# Human blood serum proteome from pooled battery recycling workers and unexposed controls

Serum was collected from lead-exposed battery recycling workers and from people without occupational lead exposure. Serum from each group was pooled, and the two pools were digested with trypsin and analysed by label-free LC-MS/MS. Lead is an occupational toxicant linked to oxidative stress and altered DNA methylation. This page combines both pools to show what human serum contains.

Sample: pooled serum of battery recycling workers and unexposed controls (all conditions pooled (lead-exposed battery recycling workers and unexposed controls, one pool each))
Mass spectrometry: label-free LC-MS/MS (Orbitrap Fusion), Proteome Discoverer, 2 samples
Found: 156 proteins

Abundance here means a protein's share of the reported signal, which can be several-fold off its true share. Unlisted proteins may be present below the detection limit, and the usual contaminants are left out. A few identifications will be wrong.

| rank | gene name | protein | amount (%) | found in |
| --- | --- | --- | --- | --- |
| 1 | ALB | Albumin | 32 | 2/2 |
| 2 | APOA1 | Apolipoprotein A-I | 10 | 2/2 |
| 3 | P0DOX5 | Immunoglobulin gamma-1 heavy chain | 8.2 | 2/2 |
| 4 | C3 | Complement C3 | 6.8 | 2/2 |
| 5 | APOA2 | Apolipoprotein A-II | 5.1 | 2/2 |
| 6 | HP | Haptoglobin | 3.8 | 2/2 |
| 7 | SERPINA1 | Alpha-1-antitrypsin | 3.4 | 2/2 |
| 8 | A2M | Alpha-2-macroglobulin | 2.5 | 2/2 |
| 9 | IGHA1 | Immunoglobulin heavy constant alpha 1 | 2.4 | 2/2 |
| 10 | IGKC | Immunoglobulin kappa constant | 1.5 | 2/2 |
| 11 | C4B | Complement C4-B | 1.5 | 2/2 |
| 12 | TTR | Transthyretin | 1.5 | 2/2 |
| 13 | IGHG2 | Immunoglobulin heavy constant gamma 2 | 1.4 | 2/2 |
| 14 | APOA4 | Apolipoprotein A-IV | 1.3 | 2/2 |
| 15 | CLU | Clusterin | 1.2 | 2/2 |
| 16 | APOB | Apolipoprotein B-100 | 0.95 | 2/2 |
| 17 | IGLC3 | Immunoglobulin lambda constant 3 | 0.94 | 2/2 |
| 18 | TF | Serotransferrin | 0.84 | 2/2 |
| 19 | ITIH4 | Inter-alpha-trypsin inhibitor heavy chain H4 | 0.84 | 2/2 |
| 20 | P0DOX8 | Immunoglobulin lambda-1 light chain | 0.79 | 2/2 |
| 21 | APOE | Apolipoprotein E | 0.71 | 2/2 |
| 22 | ITIH2 | Inter-alpha-trypsin inhibitor heavy chain H2 | 0.7 | 2/2 |
| 23 | APOC3 | Apolipoprotein C-III | 0.67 | 2/2 |
| 24 | HBA1 | Hemoglobin subunit alpha | 0.52 | 2/2 |
| 25 | GSN | Gelsolin | 0.51 | 2/2 |
| 26 | FN1 | Fibronectin | 0.46 | 2/2 |
| 27 | AHSG | Alpha-2-HS-glycoprotein | 0.42 | 2/2 |
| 28 | CFB | Complement factor B | 0.39 | 2/2 |
| 29 | VTN | Vitronectin | 0.39 | 2/2 |
| 30 | CP | Ceruloplasmin | 0.35 | 2/2 |
| 31 | ITIH1 | Inter-alpha-trypsin inhibitor heavy chain H1 | 0.33 | 2/2 |
| 32 | APOC1 | Apolipoprotein C-I | 0.31 | 2/2 |
| 33 | ORM1 | Alpha-1-acid glycoprotein 1 | 0.3 | 2/2 |
| 34 | A1BG | Alpha-1B-glycoprotein | 0.28 | 2/2 |
| 35 | SERPINF2 | Alpha-2-antiplasmin | 0.28 | 2/2 |
| 36 | SAA4 | Serum amyloid A-4 protein | 0.26 | 2/2 |
| 37 | APOL1 | Apolipoprotein L1 | 0.26 | 2/2 |
| 38 | SERPING1 | Plasma protease C1 inhibitor | 0.26 | 2/2 |
| 39 | PF4 | Platelet factor 4 | 0.26 | 2/2 |
| 40 | SERPINC1 | Antithrombin-III | 0.25 | 2/2 |
| 41 | HRG | Histidine-rich glycoprotein | 0.25 | 2/2 |
| 42 | PPBP | Platelet basic protein | 0.23 | 2/2 |
| 43 | IGKV3-7 | Probable non-functional immunoglobulin kappa variable 3-7 | 0.22 | 2/2 |
| 44 | SERPINA3 | Alpha-1-antichymotrypsin | 0.22 | 2/2 |
| 45 | IGHM | Immunoglobulin heavy constant mu | 0.19 | 2/2 |
| 46 | IGKV3-20 | Immunoglobulin kappa variable 3-20 | 0.19 | 2/2 |
| 47 | HBB | Hemoglobin subunit beta | 0.18 | 2/2 |
| 48 | GC | Vitamin D-binding protein | 0.18 | 2/2 |
| 49 | C4BPA | C4b-binding protein alpha chain | 0.16 | 2/2 |
| 50 | IGKV3D-11 | Immunoglobulin kappa variable 3D-11 | 0.14 | 2/2 |
| 51 | IGHG4 | Immunoglobulin heavy constant gamma 4 | 0.14 | 2/2 |
| 52 | AZGP1 | Zinc-alpha-2-glycoprotein | 0.13 | 2/2 |
| 53 | JCHAIN | Immunoglobulin J chain | 0.13 | 2/2 |
| 54 | APCS | Serum amyloid P-component | 0.12 | 2/2 |
| 55 | C1QB | Complement C1q subcomponent subunit B | 0.11 | 2/2 |
| 56 | HPX | Hemopexin | 0.1 | 2/2 |
| 57 | SERPIND1 | Heparin cofactor 2 | 0.1 | 2/2 |
| 58 | CFH | Complement factor H | 0.099 | 2/2 |
| 59 | F2 | Prothrombin | 0.099 | 2/2 |
| 60 | LRG1 | Leucine-rich alpha-2-glycoprotein | 0.094 | 2/2 |
| 61 | C5 | Complement C5 | 0.092 | 2/2 |
| 62 | FGA | Fibrinogen alpha chain | 0.09 | 2/2 |
| 63 | PLG | Plasminogen | 0.09 | 2/2 |
| 64 | APOH | Beta-2-glycoprotein 1 | 0.087 | 2/2 |
| 65 | C1S | Complement C1s subcomponent | 0.082 | 2/2 |
| 66 | AGT | Angiotensinogen | 0.077 | 2/2 |
| 67 | KNG1 | Kininogen-1 | 0.056 | 2/2 |
| 68 | PGLYRP2 | N-acetylmuramoyl-L-alanine amidase | 0.052 | 2/2 |
| 69 | C1QC | Complement C1q subcomponent subunit C | 0.052 | 2/2 |
| 70 | ITIH3 | Inter-alpha-trypsin inhibitor heavy chain H3 | 0.05 | 2/2 |
| 71 | PON1 | Serum paraoxonase/arylesterase 1 | 0.046 | 2/2 |
| 72 | IGHV3-15 | Immunoglobulin heavy variable 3-15 | 0.043 | 2/2 |
| 73 | C1QA | Complement C1q subcomponent subunit A | 0.04 | 2/2 |
| 74 | APOC2 | Apolipoprotein C-II | 0.039 | 2/2 |
| 75 | P0DOX2 | Immunoglobulin alpha-2 heavy chain | 0.038 | 2/2 |
| 76 | SERPINA6 | Corticosteroid-binding globulin | 0.037 | 2/2 |
| 77 | IGKV3D-20 | Immunoglobulin kappa variable 3D-20 | 0.036 | 2/2 |
| 78 | C8G | Complement component C8 gamma chain | 0.035 | 2/2 |
| 79 | F12 | Coagulation factor XII | 0.035 | 2/2 |
| 80 | IGHG3 | Immunoglobulin heavy constant gamma 3 | 0.033 | 2/2 |
| 81 | APOD | Apolipoprotein D | 0.033 | 2/2 |
| 82 | ECM1 | Extracellular matrix protein 1 | 0.032 | 2/2 |
| 83 | IGLV8-61 | Immunoglobulin lambda variable 8-61 | 0.031 | 2/2 |
| 84 | PRG4 | Proteoglycan 4 | 0.03 | 2/2 |
| 85 | THBS1 | Thrombospondin-1 | 0.028 | 2/2 |
| 86 | P0DOX3 | Immunoglobulin delta heavy chain | 0.025 | 2/2 |
| 87 | ACTG2 | Actin, gamma-enteric smooth muscle | 0.024 | 2/2 |
| 88 | C4A | Complement C4-A | 0.022 | 2/2 |
| 89 | C9 | Complement component C9 | 0.022 | 2/2 |
| 90 | APOF | Apolipoprotein F | 0.021 | 2/2 |
| 91 | IGFBP3 | Insulin-like growth factor-binding protein 3 | 0.021 | 2/2 |
| 92 | IGKV2-40 | Immunoglobulin kappa variable 2-40 | 0.02 | 2/2 |
| 93 | BASP1 | Brain acid soluble protein 1 | 0.017 | 2/2 |
| 94 | IGHV3-7 | Immunoglobulin heavy variable 3-7 | 0.016 | 2/2 |
| 95 | ORM2 | Alpha-1-acid glycoprotein 2 | 0.016 | 2/2 |
| 96 | IGLV1-47 | Immunoglobulin lambda variable 1-47 | 0.016 | 2/2 |
| 97 | SERPINF1 | Pigment epithelium-derived factor | 0.015 | 2/2 |
| 98 | AMBP | Protein AMBP | 0.015 | 2/2 |
| 99 | IGLV1-51 | Immunoglobulin lambda variable 1-51 | 0.015 | 2/2 |
| 100 | IGKV3D-15 | Immunoglobulin kappa variable 3D-15 | 0.014 | 2/2 |
| 101 | SAA1 | Serum amyloid A-1 protein | 0.014 | 2/2 |
| 102 | P0DOX7 | Immunoglobulin kappa light chain | 0.014 | 2/2 |
| 103 | C8A | Complement component C8 alpha chain | 0.013 | 2/2 |
| 104 | RBP4 | Retinol-binding protein 4 | 0.013 | 2/2 |
| 105 | C2 | Complement C2 | 0.012 | 2/2 |
| 106 | LUM | Lumican | 0.012 | 2/2 |
| 107 | VWF | von Willebrand factor | 0.012 | 2/2 |
| 108 | F5 | Coagulation factor V | 0.011 | 2/2 |
| 109 | IGKV2-30 | Immunoglobulin kappa variable 2-30 | 0.01 | 2/2 |
| 110 | CST3 | Cystatin-C | 0.0098 | 2/2 |
| 111 | B2M | Beta-2-microglobulin | 0.0096 | 2/2 |
| 112 | P0DOX4 | Immunoglobulin epsilon heavy chain | 0.0096 | 2/2 |
| 113 | IGKV4-1 | Immunoglobulin kappa variable 4-1 | 0.0085 | 2/2 |
| 114 | IGLV3-10 | Immunoglobulin lambda variable 3-10 | 0.0083 | 2/2 |
| 115 | PROS1 | Vitamin K-dependent protein S | 0.008 | 2/2 |
| 116 | C6 | Complement component C6 | 0.0078 | 2/2 |
| 117 | APOM | Apolipoprotein M | 0.0071 | 2/2 |
| 118 | CAMP | Cathelicidin antimicrobial peptide | 0.0066 | 2/2 |
| 119 | IGLV3-21 | Immunoglobulin lambda variable 3-21 | 0.0059 | 2/2 |
| 120 | AFM | Afamin | 0.0058 | 2/2 |
| 121 | C1R | Complement C1r subcomponent | 0.0054 | 2/2 |
| 122 | C7 | Complement component C7 | 0.0054 | 2/2 |
| 123 | IGLV2-8 | Immunoglobulin lambda variable 2-8 | 0.0053 | 2/2 |
| 124 | P0DOX6 | Immunoglobulin mu heavy chain | 0.0052 | 2/2 |
| 125 | COMP | Cartilage oligomeric matrix protein | 0.0051 | 2/2 |
| 126 | SELENOP | Selenoprotein P | 0.0051 | 2/2 |
| 127 | SERPINA7 | Thyroxine-binding globulin | 0.0049 | 2/2 |
| 128 | PI16 | Peptidase inhibitor 16 | 0.0045 | 2/2 |
| 129 | FETUB | Fetuin-B | 0.0045 | 2/2 |
| 130 | GPLD1 | Phosphatidylinositol-glycan-specific phospholipase D | 0.0044 | 2/2 |
| 131 | CFD | Complement factor D | 0.0042 | 2/2 |
| 132 | LPA | Apolipoprotein(a) | 0.004 | 2/2 |
| 133 | CRISP3 | Cysteine-rich secretory protein 3 | 0.0037 | 2/2 |
| 134 | TTN | Titin | 0.0036 | 2/2 |
| 135 | CPN1 | Carboxypeptidase N catalytic chain | 0.003 | 2/2 |
| 136 | TGOLN2 | Trans-Golgi network integral membrane protein 2 | 0.0029 | 2/2 |
| 137 | IGKV1-6 | Immunoglobulin kappa variable 1-6 | 0.0028 | 2/2 |
| 138 | HGFAC | Hepatocyte growth factor activator serine protease | 0.0027 | 2/2 |
| 139 | BTD | Biotinidase | 0.0021 | 2/2 |
| 140 | HEG1 | Protein HEG homolog 1 | 0.0017 | 2/2 |
| 141 | SPARCL1 | SPARC-like protein 1 | 0.0013 | 2/2 |
| 142 | HPR | Haptoglobin-related protein | 0.0012 | 2/2 |
| 143 | S100A9 | Protein S100-A9 | 0.0011 | 2/2 |
| 144 | IGLC7 | Immunoglobulin lambda constant 7 | 0.00099 | 2/2 |
| 145 | IGHV3-74 | Immunoglobulin heavy variable 3-74 | 0.00099 | 2/2 |
| 146 | IGLV5-39 | Immunoglobulin lambda variable 5-39 | 0.00096 | 2/2 |
| 147 | LGALS3BP | Galectin-3-binding protein | 0.00083 | 2/2 |
| 148 | IGHV3-49 | Immunoglobulin heavy variable 3-49 | 0.00054 | 2/2 |
| 149 | SERPINA10 | Protein Z-dependent protease inhibitor | 0.00053 | 2/2 |
| 150 | QSOX1 | Sulfhydryl oxidase 1 | 0.00034 | 2/2 |
| 151 | TMSB4X | Thymosin beta-4 | 0.00029 | 2/2 |
| 152 | MSN | Moesin | 0.00029 | 2/2 |
| 153 | COL18A1 | Collagen alpha-1(XVIII) chain | 0.00026 | 2/2 |
| 154 | C8B | Complement component C8 beta chain | 0.00025 | 2/2 |
| 155 | MBL2 | Mannose-binding protein C | 0.00024 | 2/2 |
| 156 | PZP | Pregnancy zone protein | 0.0002 | 1/2 |

Albumin, apolipoprotein A-I, immunoglobulins and complement C3 lead the list, as expected for serum, with many apolipoproteins and protease inhibitors close behind. Platelet factor 4 and platelet basic protein are released by platelets during clotting, so they are normal in serum. Some haemoglobin was also detected, which may reflect mild haemolysis during sample handling. Values are each protein's share of the total signal, not concentrations. The replicates are repeated runs of two pooled samples, each from ten people, so they do not capture variation between individuals.